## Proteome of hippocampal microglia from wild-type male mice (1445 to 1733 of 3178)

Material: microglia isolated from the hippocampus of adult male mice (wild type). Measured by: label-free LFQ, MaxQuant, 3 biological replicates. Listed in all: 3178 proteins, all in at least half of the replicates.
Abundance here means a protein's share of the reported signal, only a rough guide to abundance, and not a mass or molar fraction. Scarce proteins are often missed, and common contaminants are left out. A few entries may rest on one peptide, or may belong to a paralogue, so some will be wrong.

| Symbol | Description | Amount (ppm) | Seen in |
| --- | --- | --- | --- |
| Ckap5 | Cytoskeleton-associated protein 5 | 90 | 3/3 |
| Snx27 | Sorting nexin-27 | 90 | 3/3 |
| Plin3 | Perilipin-3 | 90 | 3/3 |
| Capns1 | Calpain small subunit 1 | 90 | 3/3 |
| Acss3 | Acyl-CoA synthetase short-chain family member 3, mitochondrial | 90 | 3/3 |
| Tuba4a | Tubulin alpha-4A chain | 90 | 3/3 |
| Cuta | Protein CutA | 90 | 3/3 |
| Abracl | Costars family protein ABRACL | 90 | 3/3 |
| Gnai3 | Guanine nucleotide-binding protein G(i) subunit alpha-3 | 90 | 3/3 |
| Fnta | Protein farnesyltransferase/geranylgeranyltransferase type-1 subunit alpha | 90 | 3/3 |
| Tns3 | Tensin-3 | 89 | 3/3 |
| Hint1 | Adenosine 5'-monophosphoramidase HINT1 | 89 | 3/3 |
| Mycbp | c-Myc-binding protein | 89 | 3/3 |
| Ptgds | Prostaglandin-H2 D-isomerase | 89 | 3/3 |
| Acp1 | Low molecular weight phosphotyrosine protein phosphatase | 89 | 3/3 |
| Pafah1b3 | Platelet-activating factor acetylhydrolase IB subunit alpha1 | 89 | 3/3 |
| Rpl3 | Large ribosomal subunit protein uL3 | 89 | 3/3 |
| Rab35 | Ras-related protein Rab-35 | 89 | 3/3 |
| Srrm1 | Serine/arginine repetitive matrix protein 1 | 89 | 3/3 |
| Ifi204 | Interferon-activable protein 204 | 88 | 3/3 |
| Ndufc2 | NADH dehydrogenase [ubiquinone] 1 subunit C2 | 88 | 3/3 |
| Hspa12b | Heat shock 70 kDa protein 12B | 88 | 3/3 |
| Slmap | Sarcolemmal membrane-associated protein | 87 | 3/3 |
| Supt6h | Transcription elongation factor SPT6 | 87 | 3/3 |
| Eml2 | Echinoderm microtubule-associated protein-like 2 | 87 | 3/3 |
| Gga1 | ADP-ribosylation factor-binding protein GGA1 | 87 | 3/3 |
| G3bp1 | Ras GTPase-activating protein-binding protein 1 | 87 | 3/3 |
| F11r | Junctional adhesion molecule A | 87 | 3/3 |
| Nup107 | Nuclear pore complex protein Nup107 | 87 | 3/3 |
| Eml4 | Echinoderm microtubule-associated protein-like 4 | 87 | 3/3 |
| Pfdn6 | Prefoldin subunit 6 | 86 | 3/3 |
| Golph3 | Golgi phosphoprotein 3 | 86 | 3/3 |
| Trpv4 | Transient receptor potential cation channel subfamily V member 4 | 86 | 3/3 |
| Nxf1 | Nuclear RNA export factor 1 | 86 | 3/3 |
| Eif2a | Eukaryotic translation initiation factor 2A | 86 | 3/3 |
| Srp54 | Signal recognition particle subunit SRP54 | 86 | 3/3 |
| Htra2 | Serine protease HTRA2, mitochondrial | 86 | 3/3 |
| Nup214 | Nuclear pore complex protein Nup214 | 86 | 3/3 |
| Rragc/Rragd | Ras-related GTP-binding protein C | 85 | 3/3 |
| Oxsr1 | Serine/threonine-protein kinase OSR1 | 85 | 3/3 |
| Mydgf | Myeloid-derived growth factor | 85 | 3/3 |
| Man2c1 | Alpha-mannosidase 2C1 | 85 | 3/3 |
| Rps14 | Small ribosomal subunit protein uS11 | 85 | 3/3 |
| Eif5 | Eukaryotic translation initiation factor 5 | 85 | 3/3 |
| Tollip | Toll-interacting protein | 85 | 3/3 |
| Eif4g2 | Eukaryotic translation initiation factor 4 gamma 2 | 85 | 3/3 |
| Rab8b | Ras-related protein Rab-8B | 85 | 3/3 |
| Rps19 | Small ribosomal subunit protein eS19 | 85 | 3/3 |
| Tmod3 | Tropomodulin-3 | 85 | 3/3 |
| Snx18 | Sorting nexin-18 | 85 | 3/3 |
| Lsm6 | U6 snRNA-associated Sm-like protein LSm6 | 84 | 3/3 |
| Rps16 | Small ribosomal subunit protein uS9 | 84 | 3/3 |
| Acp6 | Lysophosphatidic acid phosphatase type 6 | 84 | 3/3 |
| Polr2h | DNA-directed RNA polymerases I, II, and III subunit RPABC3 | 84 | 3/3 |
| Eif3d | Eukaryotic translation initiation factor 3 subunit D | 83 | 3/3 |
| Pdk1 | [Pyruvate dehydrogenase (acetyl-transferring)] kinase isozyme 1, mitochondrial | 83 | 3/3 |
| Arl3 | ADP-ribosylation factor-like protein 3 | 83 | 3/3 |
| Atp11c | Phospholipid-transporting ATPase 11C | 83 | 3/3 |
| Psmd8 | 26S proteasome non-ATPase regulatory subunit 8 | 82 | 3/3 |
| Fen1 | Flap endonuclease 1 | 82 | 3/3 |
| Srsf11 | Serine and arginine-rich splicing factor 11 | 82 | 3/3 |
| Gm2a | Ganglioside GM2 activator | 82 | 3/3 |
| Bag5 | BAG family molecular chaperone regulator 5 | 81 | 3/3 |
| Adprh | ADP-ribosylhydrolase ARH1 | 81 | 3/3 |
| Sumo1 | Small ubiquitin-related modifier 1 | 81 | 3/3 |
| Ap2s1 | AP-2 complex subunit sigma | 81 | 3/3 |
| Psmb9 | Proteasome subunit beta type-9 | 81 | 3/3 |
| Acot9/Acot10 | Acyl-coenzyme A thioesterase 9, mitochondrial | 81 | 3/3 |
| Plaa | Phospholipase A-2-activating protein | 81 | 3/3 |
| Aqp1 | Aquaporin-1 | 81 | 3/3 |
| Ptpn23 | Tyrosine-protein phosphatase non-receptor type 23 | 81 | 3/3 |
| Chchd4 | Mitochondrial intermembrane space import and assembly protein 40 | 81 | 3/3 |
| Drg1 | Developmentally-regulated GTP-binding protein 1 | 81 | 3/3 |
| Cstf2 | Cleavage stimulation factor subunit 2 | 81 | 3/3 |
| Alox5 | Polyunsaturated fatty acid 5-lipoxygenase | 81 | 3/3 |
| Srp72 | Signal recognition particle subunit SRP72 | 80 | 3/3 |
| Prodh | Proline dehydrogenase 1, mitochondrial | 80 | 3/3 |
| Ggh | Gamma-glutamyl hydrolase | 80 | 3/3 |
| Xpo7 | Exportin-7 | 80 | 3/3 |
| Rbm14 | RNA-binding protein 14 | 80 | 3/3 |
| Nipsnap1 | Protein NipSnap homolog 1 | 80 | 3/3 |
| Itsn2 | Intersectin-2 | 80 | 3/3 |
| Tst | Thiosulfate sulfurtransferase | 80 | 3/3 |
| Fkbp5 | Peptidyl-prolyl cis-trans isomerase FKBP5 | 80 | 3/3 |
| Fndc3a | Fibronectin type-III domain-containing protein 3A | 80 | 3/3 |
| Acad12 | Acyl-Coenzyme A dehydrogenase family, member 12 | 79 | 3/3 |
| Sting1 | Stimulator of interferon genes protein | 79 | 2/3 |
| Eif5b | Eukaryotic translation initiation factor 5B | 79 | 3/3 |
| Fnbp1 | Formin-binding protein 1 | 79 | 3/3 |
| Ehd1 | EH domain-containing protein 1 | 79 | 3/3 |
| Csad | Cysteine sulfinic acid decarboxylase | 79 | 3/3 |
| Fuom | Fucose mutarotase | 79 | 3/3 |
| Sirt2 | NAD-dependent protein deacetylase sirtuin-2 | 79 | 3/3 |
| Mccc2 | Methylcrotonoyl-CoA carboxylase beta chain, mitochondrial | 79 | 3/3 |
| Galm | Galactose mutarotase | 78 | 3/3 |
| Pak2 | Serine/threonine-protein kinase PAK 2 | 78 | 3/3 |
| Celf1 | CUGBP Elav-like family member 1 | 78 | 3/3 |
| Coro1c | Coronin-1C | 78 | 3/3 |
| Uba3 | NEDD8-activating enzyme E1 catalytic subunit | 78 | 3/3 |
| Ncf4 | Neutrophil cytosol factor 4 | 78 | 3/3 |
| Grcc10 | Protein C10 | 78 | 3/3 |
| Arl6ip5 | PRA1 family protein 3 | 78 | 3/3 |
| Dip2b | Disco-interacting protein 2 homolog B | 78 | 3/3 |
| Copg2 | Coatomer subunit gamma-2 | 78 | 3/3 |
| Snx3 | Sorting nexin-3 | 77 | 3/3 |
| Snrpb2 | U2 small nuclear ribonucleoprotein B'' | 77 | 3/3 |
| Slc1a2 | Excitatory amino acid transporter 2 | 77 | 3/3 |
| Mob1a/Mob1b | MOB kinase activator 1A | 77 | 3/3 |
| Tsfm | Elongation factor Ts, mitochondrial | 77 | 3/3 |
| Agl | Glycogen debranching enzyme | 77 | 3/3 |
| Pgm3 | Phosphoacetylglucosamine mutase | 77 | 3/3 |
| Sae1 | SUMO-activating enzyme subunit 1 | 77 | 3/3 |
| Arpc1a | Actin-related protein 2/3 complex subunit 1A | 77 | 3/3 |
| Pdk3 | [Pyruvate dehydrogenase (acetyl-transferring)] kinase isozyme 3, mitochondrial | 77 | 3/3 |
| Rpl18 | Large ribosomal subunit protein eL18 | 77 | 3/3 |
| Sfn | 14-3-3 protein sigma | 77 | 2/3 |
| Btk | Tyrosine-protein kinase BTK | 77 | 3/3 |
| Myo1c | Unconventional myosin-Ic | 77 | 3/3 |
| Camk2g | Calcium/calmodulin-dependent protein kinase type II subunit gamma | 77 | 3/3 |
| Naa15 | N-alpha-acetyltransferase 15, NatA auxiliary subunit | 76 | 3/3 |
| Dynll2 | Dynein light chain 2, cytoplasmic | 76 | 3/3 |
| Crat | Carnitine O-acetyltransferase | 76 | 3/3 |
| Dnajc7 | DnaJ homolog subfamily C member 7 | 76 | 3/3 |
| Agps | Alkyldihydroxyacetonephosphate synthase, peroxisomal | 76 | 3/3 |
| Arf4 | ADP-ribosylation factor 4 | 76 | 3/3 |
| Cstf3 | Cleavage stimulation factor subunit 3 | 75 | 3/3 |
| Nudt2 | Bis(5'-nucleosyl)-tetraphosphatase [asymmetrical] | 75 | 3/3 |
| Tinagl1 | Tubulointerstitial nephritis antigen-like | 75 | 3/3 |
| Dock8 | Dedicator of cytokinesis protein 8 | 75 | 3/3 |
| Adap2 | Arf-GAP with dual PH domain-containing protein 2 | 75 | 3/3 |
| Ptges2 | Prostaglandin E synthase 2 | 75 | 3/3 |
| Thrap3 | Thyroid hormone receptor-associated protein 3 | 75 | 3/3 |
| Igf2r | Cation-independent mannose-6-phosphate receptor | 75 | 3/3 |
| Stam | Signal transducing adapter molecule 1 | 75 | 3/3 |
| Gnpda2 | Glucosamine-6-phosphate deaminase 2 | 75 | 3/3 |
| Snx17 | Sorting nexin-17 | 75 | 3/3 |
| Ptgr1 | Prostaglandin reductase 1 | 75 | 3/3 |
| Cpsf1 | Cleavage and polyadenylation specificity factor subunit 1 | 74 | 3/3 |
| Arpc5l | Actin-related protein 2/3 complex subunit 5-like protein | 74 | 3/3 |
| Abce1 | ATP-binding cassette sub-family E member 1 | 74 | 3/3 |
| Ipo9 | Importin-9 | 74 | 3/3 |
| Sugt1 | Protein SGT1 homolog | 74 | 3/3 |
| Appl1 | DCC-interacting protein 13-alpha | 74 | 3/3 |
| Cops8 | COP9 signalosome complex subunit 8 | 74 | 3/3 |
| Eif4b | Eukaryotic translation initiation factor 4B | 74 | 3/3 |
| Vps16 | Vacuolar protein sorting-associated protein 16 homolog | 74 | 3/3 |
| Selenof | Selenoprotein F | 74 | 3/3 |
| Tln2 | Talin-2 | 74 | 3/3 |
| Polr2a | DNA-directed RNA polymerase II subunit RPB1 | 74 | 3/3 |
| Tsg101 | Tumor susceptibility gene 101 protein | 73 | 3/3 |
| Polr2c | DNA-directed RNA polymerase II subunit RPB3 | 73 | 3/3 |
| Kif13b | Kinesin-like protein | 73 | 3/3 |
| Gbf1 | Golgi-specific brefeldin A-resistance guanine nucleotide exchange factor 1 | 73 | 3/3 |
| Cdc5l | Cell division cycle 5-like protein | 73 | 3/3 |
| Wbp2 | WW domain-binding protein 2 | 73 | 3/3 |
| Kpna6 | Importin subunit alpha-7 | 73 | 3/3 |
| Hpcal1 | Hippocalcin-like protein 1 | 73 | 3/3 |
| Hdgfl2 | Hepatoma-derived growth factor-related protein 2 | 73 | 3/3 |
| Cnot1 | CCR4-NOT transcription complex subunit 1 | 73 | 3/3 |
| Cirbp | Cold-inducible RNA-binding protein | 73 | 3/3 |
| Cutc | Copper homeostasis protein cutC homolog | 73 | 3/3 |
| Fth1 | Ferritin heavy chain | 73 | 3/3 |
| Rad21 | Double-strand-break repair protein rad21 homolog | 72 | 3/3 |
| Mtr | Methionine synthase | 72 | 3/3 |
| Taf15 | TAF15 RNA polymerase II, TATA box binding protein (TBP)-associated factor | 72 | 3/3 |
| Cops7a | COP9 signalosome complex subunit 7a | 72 | 3/3 |
| Syne1 | Nesprin-1 | 72 | 3/3 |
| Emc2 | ER membrane protein complex subunit 2 | 72 | 3/3 |
| H2ac21 | Histone H2A type 2-B | 72 | 3/3 |
| Pdcd10 | Programmed cell death protein 10 | 72 | 3/3 |
| Dnase2 | Deoxyribonuclease-2-alpha | 72 | 3/3 |
| Fech | Ferrochelatase, mitochondrial | 72 | 3/3 |
| Ddrgk1 | DDRGK domain-containing protein 1 | 72 | 3/3 |
| Ufc1 | Ubiquitin-fold modifier-conjugating enzyme 1 | 72 | 3/3 |
| Ppp1r9b | Neurabin-2 | 72 | 3/3 |
| Ppfibp2 | Liprin-beta-2 | 72 | 3/3 |
| Serpinb6 | Serpin B6 | 72 | 3/3 |
| Galc | Galactocerebrosidase | 71 | 3/3 |
| Tmed9 | Transmembrane emp24 domain-containing protein 9 | 71 | 3/3 |
| Btf3 | Transcription factor BTF3 | 71 | 3/3 |
| Creld2 | Protein disulfide isomerase Creld2 | 71 | 3/3 |
| Ranbp3 | Ran-binding protein 3 | 71 | 3/3 |
| Atp1b3 | Sodium/potassium-transporting ATPase subunit beta-3 | 71 | 3/3 |
| Ppp6c | Serine/threonine-protein phosphatase 6 catalytic subunit | 71 | 3/3 |
| Sec23b | Protein transport protein Sec23B | 71 | 3/3 |
| Gstz1 | Maleylacetoacetate isomerase | 71 | 3/3 |
| Nfkb1 | Nuclear factor NF-kappa-B p105 subunit | 71 | 3/3 |
| Seh1l | Nucleoporin SEH1 | 71 | 3/3 |
| Sec23ip | SEC23-interacting protein | 71 | 3/3 |
| Skap2 | Src kinase-associated phosphoprotein 2 | 71 | 3/3 |
| Arfip1 | Arfaptin-1 | 70 | 3/3 |
| Cnn3 | Calponin-3 | 70 | 3/3 |
| Usp39 | Ubiquitin carboxyl-terminal hydrolase 39 | 70 | 3/3 |
| Stt3a | Dolichyl-diphosphooligosaccharide--protein glycosyltransferase subunit STT3A | 70 | 3/3 |
| Alad | Delta-aminolevulinic acid dehydratase | 70 | 3/3 |
| Ecpas | Proteasome adapter and scaffold protein ECM29 | 70 | 3/3 |
| Scfd1 | Sec1 family domain-containing protein 1 | 70 | 3/3 |
| Syn1 | Synapsin-1 | 70 | 3/3 |
| Rala | Ras-related protein Ral-A | 69 | 3/3 |
| Bcam | Basal cell adhesion molecule | 69 | 3/3 |
| Pef1 | Peflin | 69 | 3/3 |
| Myl12a | Myosin, light chain 12A, regulatory, non-sarcomeric | 69 | 3/3 |
| Osbp | Oxysterol-binding protein 1 | 69 | 3/3 |
| Hdac2 | Histone deacetylase 2 | 69 | 3/3 |
| Apoe | Apolipoprotein E | 69 | 3/3 |
| Herc4 | Probable E3 ubiquitin-protein ligase HERC4 | 69 | 3/3 |
| Tom1l2 | TOM1-like protein 2 | 69 | 3/3 |
| Lrba | Lipopolysaccharide-responsive and beige-like anchor protein | 69 | 3/3 |
| Fam91a1 | Protein FAM91A1 | 69 | 3/3 |
| Akr1e2 | 1,5-anhydro-D-fructose reductase | 68 | 3/3 |
| Nploc4 | Nuclear protein localization protein 4 homolog | 68 | 3/3 |
| Esyt2 | Extended synaptotagmin-2 | 68 | 3/3 |
| Luc7l3 | Luc7-like protein 3 | 68 | 3/3 |
| Serbp1 | SERPINE1 mRNA-binding protein 1 | 67 | 3/3 |
| Thoc5 | THO complex subunit 5 homolog | 67 | 3/3 |
| Mbnl1 | Muscleblind-like protein 1 | 67 | 3/3 |
| Wdr5 | WD repeat-containing protein 5 | 67 | 3/3 |
| Acsl6 | Long-chain-fatty-acid--CoA ligase 6 | 67 | 3/3 |
| Gbp7 | Guanylate-binding protein 7 | 67 | 3/3 |
| Dclk1 | Serine/threonine-protein kinase DCLK1 | 67 | 3/3 |
| Rps10 | Small ribosomal subunit protein eS10 | 67 | 3/3 |
| Bcap31 | B-cell receptor-associated protein 31 | 67 | 3/3 |
| Cpe | Carboxypeptidase E | 67 | 3/3 |
| Pfdn2 | Prefoldin subunit 2 | 67 | 3/3 |
| Pts | 6-pyruvoyl tetrahydrobiopterin synthase | 67 | 3/3 |
| Exoc1 | Exocyst complex component 1 | 66 | 3/3 |
| Rpl27a | Large ribosomal subunit protein uL15 | 66 | 3/3 |
| Rmdn3 | Regulator of microtubule dynamics protein 3 | 66 | 3/3 |
| Rps24 | Small ribosomal subunit protein eS24 | 66 | 3/3 |
| Tecr | Very-long-chain enoyl-CoA reductase | 66 | 3/3 |
| Rpl13a | Large ribosomal subunit protein uL13 | 66 | 3/3 |
| Eif3g | Eukaryotic translation initiation factor 3 subunit G | 66 | 3/3 |
| Chid1 | Chitinase domain-containing protein 1 | 66 | 3/3 |
| Faf2 | FAS-associated factor 2 | 66 | 3/3 |
| Polr2b | DNA-directed RNA polymerase II subunit RPB2 | 66 | 3/3 |
| Chchd2 | Coiled-coil-helix-coiled-coil-helix domain-containing protein 2 | 65 | 3/3 |
| Znf512 | Zinc finger protein 512 | 65 | 3/3 |
| Eif6 | Eukaryotic translation initiation factor 6 | 65 | 3/3 |
| Znf185 | Zinc finger protein 185 | 65 | 3/3 |
| Pald1 | Paladin | 65 | 3/3 |
| Bag1 | BAG family molecular chaperone regulator 1 | 65 | 3/3 |
| Chil3 | Chitinase-like protein 3 | 65 | 3/3 |
| Srsf5 | Serine/arginine-rich splicing factor 5 | 65 | 3/3 |
| Galk1 | Galactokinase | 65 | 3/3 |
| Pbrm1 | Protein polybromo-1 | 64 | 3/3 |
| Add1 | Alpha-adducin | 64 | 3/3 |
| Ctnnbl1 | Beta-catenin-like protein 1 | 64 | 3/3 |
| Wdr82 | WD repeat-containing protein 82 | 64 | 3/3 |
| Dynlt1 | Dynein light chain Tctex-type 1 | 64 | 3/3 |
| Cdc42bpb | Serine/threonine-protein kinase MRCK beta | 64 | 3/3 |
| Emc8 | ER membrane protein complex subunit 8 | 64 | 3/3 |
| Syn2 | Synapsin-2 | 64 | 3/3 |
| Brcc3 | Lys-63-specific deubiquitinase BRCC36 | 64 | 3/3 |
| Wdr11 | WD repeat-containing protein 11 | 63 | 3/3 |
| Ncln | BOS complex subunit NCLN | 63 | 3/3 |
| Agk | Acylglycerol kinase, mitochondrial | 63 | 3/3 |
| Trip12 | E3 ubiquitin-protein ligase TRIP12 | 63 | 3/3 |
| Abr | Active breakpoint cluster region-related protein | 63 | 3/3 |
| Rbms1 | RNA-binding motif, single-stranded-interacting protein 1 | 63 | 2/3 |
| Parn | Poly(A)-specific ribonuclease PARN | 63 | 3/3 |
| Dctn3 | Dynactin subunit 3 | 63 | 3/3 |
| Clpp | ATP-dependent Clp protease proteolytic subunit, mitochondrial | 63 | 3/3 |
| Brd4 | Bromodomain-containing protein 4 | 63 | 3/3 |
| Pcna | Proliferating cell nuclear antigen | 63 | 3/3 |
| Adss1 | Adenylosuccinate synthetase isozyme 1 | 63 | 3/3 |
| Thoc2 | THO complex subunit 2 | 63 | 3/3 |
| Tax1bp3 | Tax1-binding protein 3 | 63 | 3/3 |
| Timm44 | Mitochondrial import inner membrane translocase subunit TIM44 | 63 | 3/3 |
| Polr2e | DNA-directed RNA polymerases I, II, and III subunit RPABC1 | 62 | 3/3 |
| Dcun1d1 | DCN1-like protein 1 | 62 | 3/3 |
| Gosr2 | Golgi SNAP receptor complex member 2 | 62 | 3/3 |
| Pik3cg | Phosphatidylinositol 4,5-bisphosphate 3-kinase catalytic subunit gamma isoform | 62 | 3/3 |
| Iah1 | Isoamyl acetate-hydrolyzing esterase 1 homolog | 62 | 3/3 |
| Tbxas1 | Thromboxane-A synthase | 62 | 3/3 |
| Polr2d | DNA-directed RNA polymerase II subunit RPB4 | 62 | 3/3 |
| Pdia5 | Protein disulfide-isomerase A5 | 62 | 3/3 |
| Casp3 | Caspase-3 | 62 | 3/3 |
| Lpp | Lipoma-preferred partner homolog | 62 | 3/3 |
| Vps45 | Vacuolar protein sorting-associated protein 45 | 62 | 3/3 |
| Nedd8 | Ubiquitin-like protein NEDD8 | 62 | 3/3 |
| Chchd6 | MICOS complex subunit Mic25 | 62 | 3/3 |
| Gcdh | Glutaryl-CoA dehydrogenase, mitochondrial | 62 | 3/3 |
| Rpe | Ribulose-phosphate 3-epimerase | 62 | 3/3 |
| Arhgef7 | Rho guanine nucleotide exchange factor 7 | 61 | 3/3 |
| Vwa8 | von Willebrand factor A domain-containing protein 8 | 61 | 3/3 |
| Fuca1 | Tissue alpha-L-fucosidase | 61 | 3/3 |
| Stxbp2 | Syntaxin-binding protein 2 | 61 | 3/3 |
| Eif3k | Eukaryotic translation initiation factor 3 subunit K | 61 | 3/3 |
| Dguok | Deoxyguanosine kinase, mitochondrial | 61 | 3/3 |